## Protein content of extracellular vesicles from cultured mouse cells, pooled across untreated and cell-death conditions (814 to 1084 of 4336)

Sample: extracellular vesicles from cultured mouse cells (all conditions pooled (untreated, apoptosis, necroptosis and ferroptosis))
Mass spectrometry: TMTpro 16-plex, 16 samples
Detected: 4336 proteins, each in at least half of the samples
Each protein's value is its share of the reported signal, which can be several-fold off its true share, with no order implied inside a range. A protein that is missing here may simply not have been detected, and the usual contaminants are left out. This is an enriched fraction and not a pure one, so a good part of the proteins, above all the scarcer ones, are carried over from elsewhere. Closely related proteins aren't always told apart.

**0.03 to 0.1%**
symbol	known_location
Akr1b8	cytoplasm
Arpc1b	cytoplasm and cytoskeleton
Atxn10	cytoplasm and perinuclear region
Bcap31	endoplasmic reticulum
Ccdc93	early endosome
Cemip2	cell membrane
Cope	cytoplasm and Golgi
Cul3	nucleus and Golgi
Farsa	cytoplasm
Glipr2	Golgi
Huwe1	cytoplasm and nucleus
Lyn	cell membrane and nucleus
Naa35	cytoplasm
Pdia4	endoplasmic reticulum and melanosome
Pebp1	cytoplasm
Ppic	cytoplasm
Prep	cytoplasm
Ptpn23	nucleus and cytoplasm
Rab22a	endosome membrane and cell membrane
Shmt1	cytoplasm
Slc6a6	cell membrane
Umps	

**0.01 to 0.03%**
gene_name	known_location
Aco1	cytoplasm and cytosol
Actr1a	cytoplasm and cytoskeleton
Adam9	cell membrane
Adh5	cytoplasm
Adss2	cytoplasm and mitochondrion
Aebp1	secreted and cytoplasm
Afg2a	cytoplasm and mitochondrion
Ahsa1	cytoplasm and cytosol
Aimp2	cytoplasm and cytosol
Akr1a1	cytoplasm and cytosol
Aldh1l1	cytoplasm and cytosol
Angptl2	secreted
Ap1b1	cytoplasmic vesicle and clathrin-coated vesicle membrane
Arpc2	cytoplasm and cytoskeleton
Ascc3	nucleus and cytoplasm
Atp7a	Golgi and cell membrane
B2m	secreted
Bag3	nucleus and cytoplasm
Bzw2	cytoplasm
Caprin1	cytoplasm and cytoplasmic ribonucleoprotein granule
Capza1	cytoplasm and cytoskeleton
Capzb	cytoplasm and cytoskeleton
Cars1	cytoplasm
Cbx5	nucleus and chromosome
Cd47	cell membrane
Cdc42	cell membrane and midbody
Cdc42bpa	cytoplasm and cell projection
Cdk11b	
Cip2a	cytoplasm and chromosome
Clasp1	cytoplasm and cytoskeleton
Clint1	cytoplasm and perinuclear region
Cluh	cytoplasm and cytoplasmic granule
Cmtr1	nucleus
Cobll1	
Coro1b	cytoplasm and cytoskeleton
Cpne1	nucleus and cytoplasm
Csnk1a1	cytoplasm and cytoskeleton
Csnk2b	nucleus
Ctsd	lysosome and melanosome
Dctn1	cytoplasm and cytoskeleton
Ddx19a	cytoplasm and nucleus
Ddx6	cytoplasm and p-body
Dhrs1	endoplasmic reticulum
Dhx16	
Dis3	cytoplasm and nucleus
Dock1	cytoplasm and membrane
Dpp3	cytoplasm and cytosol
Dynll1	cytoplasm and cytoskeleton
Ecpas	endoplasmic reticulum and endosome
Eef1b	
Eef1e1	cytoplasm and nucleus
Eefsec	cytoplasm and nucleus
Eif3f	cytoplasm
Eif4b	
Eif5	cytoplasm
Elp3	cytoplasm and nucleus
Emilin1	secreted and extracellular space
Epb41	nucleus and cytoplasm
Eppk1	cytoplasm and cytoskeleton
Eps15	cytoplasm and cell membrane
Erbin	cell junction and hemidesmosome
Esd	cytoplasm and cytoplasmic vesicle
Espl1	cytoplasm and nucleus
Exosc10	cytoplasm and nucleus
Fabp5	cytoplasm and nucleus
Fah	
Fam98a	
Fbln2	secreted and extracellular space
Fen1	nucleus and nucleolus
Fhod1	cytoplasm and cytosol
Flot1	cell membrane and endosome
Fmr1	cytoplasm and cytoplasmic ribonucleoprotein granule
Ftl1	cytoplasm and cytoplasmic vesicle
Gabarapl2	cytoplasmic vesicle and autophagosome
Gak	cytoplasm and perinuclear region
Galnt7	Golgi
Get3	cytoplasm and endoplasmic reticulum
Glrx3	cytoplasm and cytosol
Gmps	cytoplasm and cytosol
Gnpda1	cytoplasm
Gpx4	mitochondrion and cytoplasm
Gtpbp4	nucleus and nucleolus
Gys1	
Hgs	cytoplasm and early endosome membrane
Hmgcs1	cytoplasm
Hnrnpa1	nucleus and cytoplasm
Hnrnpab	nucleus and cytoplasm
Hnrnpll	
Hprt1	cytoplasm
Hspd1	mitochondrion
Ifitm3	cell membrane and late endosome membrane
Igf2bp1	nucleus and cytoplasm
Ik	nucleus and nucleoplasm
Ikbkb	cytoplasm and nucleus
Inpp5a	cell membrane and cell projection
Ipo7	cytoplasm and nucleus
Ipo9	cytoplasm and nucleus
Itgb5	cell membrane
Khdrbs1	nucleus and cytoplasm
Kif2a	cytoplasm and cytoskeleton
Klc1	cell projection and growth cone
Krit1	cytoplasm and cytoskeleton
Lancl2	nucleus and cytoplasm
Lasp1	cytoplasm and cell cortex
Ldlr	cell membrane and membrane
Lig3	nucleus
Lima1	cytoplasm and cell junction
Llgl1	early endosome membrane and Golgi
Lman1	endoplasmic reticulum and Golgi
Lman2	Golgi
Lmnb1	nucleus
Lsg1	cytoplasm and endoplasmic reticulum
Lss	endoplasmic reticulum
Ltn1	cytoplasm and cytosol
Map4k5	cytoplasm
Matn2	secreted
Mif	secreted and cytoplasm
Mon2	early endosome membrane
Mtpn	cytoplasm and nucleus
Mycbp2	nucleus and cell projection
Myef2	nucleus
Myo18a	Golgi and cytoplasm
Nap1l1	nucleus and cytoplasm
Ncapg	
Ndc80	nucleus and chromosome
Nop2	nucleus and nucleolus
Nptn	cell membrane and postsynaptic density
Nsfl1c	nucleus and Golgi
Nudc	cytoplasm and cytoskeleton
Nup93	nucleus and nuclear pore complex
Nutf2	cytoplasm and cytosol
Ola1	cytoplasm and nucleus
Paics	
Pak1ip1	nucleus and nucleolus
Park7	cell membrane and cytoplasm
Parp4	cytoplasm and nucleus
Pck2	mitochondrion
Pcyt2	
Pdha1	mitochondrion
Pfkm	cytoplasm and cell projection
Pik3c2a	cell membrane and cytoplasmic vesicle
Plcb3	cytoplasm and membrane
Plcl2	cytoplasm
Plin4	cell membrane and cytoplasm
Plpp2	membrane and cell membrane
Pmvk	cytoplasm and cytosol
Polr2b	nucleus
Ppef1	
Ppp2r2a/Ppp2r2b	
Ppp6c	mitochondrion and cytoplasm
Prkacb	cytoplasm and cell membrane
Prkar1a	cell membrane
Prkcd	cytoplasm and perinuclear region
Prmt3	cytoplasm and cytosol
Prpf19	nucleus and nucleoplasm
Psma1	cytoplasm and nucleus
Psmd14	
Psmd5	
Psmd8	
Ptp4a2	cell membrane and early endosome
Ptpn12	cytoplasm and cell junction
Ptpra	cell membrane and cell junction
Puf60	nucleus
Pygl	cytoplasm and cytosol
Rab18	endoplasmic reticulum and Golgi
Rab31	early endosome and Golgi
Rab9a	cell membrane and endoplasmic reticulum
Raly	nucleus
Ranbp1	
Rbbp7	nucleus
Rbm25	nucleus and cytoplasm
Rbmxl1	nucleus
Rhbdf1	endoplasmic reticulum and Golgi
Rheb	endomembrane system and lysosome
Rhoa	cell membrane and cytoplasm
Rpl35	cytoplasm
Rplp1	
Rps12	nucleus and nucleolus
Rps17	cytoplasm and nucleus
Rrm2	cytoplasm and nucleus
S100a6	nucleus and cytoplasm
Sbf1	cytoplasm and perinuclear region
Scamp3	membrane
Sdc2	membrane
Sec23a	cytoplasmic vesicle and copii-coated vesicle membrane
Septin11	cytoplasm and cytoskeleton
Septin7	cytoplasm and chromosome
Septin9	cytoplasm and cytoskeleton
Shmt2	mitochondrion and cytoplasm
Skp1	
Slc25a3	mitochondrion
Slc29a1	basolateral cell membrane and apical cell membrane
Slc2a1	cell membrane and photoreceptor inner segment
Slc6a8	cell membrane and apical cell membrane
Slc7a2	cell membrane
Slco2a1	cell membrane and basal cell membrane
Slfn9	cytoplasm
Smc3	nucleus and chromosome
Snrnp70	nucleus and nucleoplasm
Snrpa	nucleus
Snx5	endosome and early endosome
Spr	cytoplasm
Srp14	cytoplasm
Srrm1	nucleus
Srsf5	nucleus
Srsf6	nucleus
Stambp	nucleus and membrane
Stx12	endosome membrane and Golgi
Sucla2	mitochondrion
Supt5h	nucleus
Tardbp	nucleus and cytoplasm
Tbcb	cytoplasm and cytoskeleton
Tecpr1	cytoplasmic vesicle and autophagosome membrane
Tep1	nucleus and chromosome
Tgfbr2	cell membrane and membrane raft
Thrap3	nucleus and nucleoplasm
Thumpd3	cytoplasm
Tinagl1	secreted
Tln2	cytoplasm and cell junction
Tmed2	cytoplasmic vesicle membrane and cytoplasmic vesicle
Tmem87a	cell membrane and Golgi
Tnfrsf10b	membrane
Tns1	cell surface and cell junction
Tollip	cytoplasm and endosome
Tpm1	cytoplasm and cytoskeleton
Tpp2	cytoplasm and nucleus
Tpt1	cytoplasm
Trappc11	Golgi
Trim32	cytoplasm
Trip13	
Tsr1	nucleus and nucleolus
Txn	nucleus and cytoplasm
Txnl1	cytoplasm and nucleus
U2af1	nucleus
Uba6	
Ube2v1	nucleus
Usp47	cytoplasm
Usp5	cytoplasm and stress granule
Usp7	nucleus and cytoplasm
Vdac1	mitochondrion and cell membrane
Vps25	cytoplasm and endosome membrane
Vps29	cytoplasm and membrane
Vps35l	membrane and endosome
Vps37b	late endosome membrane
Wdr82	nucleus and chromosome
Wipi2	preautophagosomal structure membrane
Xpnpep1	cytoplasm and cytosol
Xpo7	cytoplasm and nucleus
Zw10	cytoplasm and endoplasmic reticulum